## Bos taurus MSRA Mitochondrial peptide methionine sulfoxide reductase

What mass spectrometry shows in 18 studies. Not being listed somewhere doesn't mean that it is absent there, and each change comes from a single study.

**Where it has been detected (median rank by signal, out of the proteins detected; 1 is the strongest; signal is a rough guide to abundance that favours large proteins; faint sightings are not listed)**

* kidney [rank 160 of 5200 (1 study)]
* liver [rank 63 of 720 (1 study)]
* skeletal muscle [rank 92 of 580 (2 studies, 88 to 96)]
* longissimus thoracis muscle [rank 110 of 600 (1 study)]
* submandibular gland [rank 310 of 3100 (1 study)]
* milk somatic cells [rank 390 of 1500 (1 study)]
* anterior pituitary [rank 880 of 3800 (1 study)]
* arcuate nucleus [rank 1100 of 4300 (1 study)]
* testis [rank 1300 of 4400 (1 study)]
* vitreous humor [rank 770 of 1200 (1 study)]
* MDBK cells [rank 1300 of 3100 (1 study)]
* MDBK cells (Bos taurus with Caprine alphaherpesvirus 1) [rank 1300 of 3100 (1 study)]
* granulosa cells [rank 1600 of 4100 (1 study)]
* rumen epithelium [rank 1900 of 3000 (1 study)]
* sperm [rank 1700 of 2500 (1 study)]
* myoblasts [rank 2700 of 4800 (1 study)]

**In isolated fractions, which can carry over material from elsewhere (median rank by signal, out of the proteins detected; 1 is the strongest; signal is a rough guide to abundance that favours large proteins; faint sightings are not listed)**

* heart, mitochondria [rank 670 of 3500 (1 study)]

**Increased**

* small extracellular vesicles isolated by ultracentrifugation from foetal bovine serum | heat inactivation after EV depletion vs no heat inactivation | 2× (n=3)
* primary bovine myoblast lines derived from skeletal muscle and expanded in culture | conventional differentiation medium vs undifferentiated myoblasts in myoblast medium | 1.6× (n=2)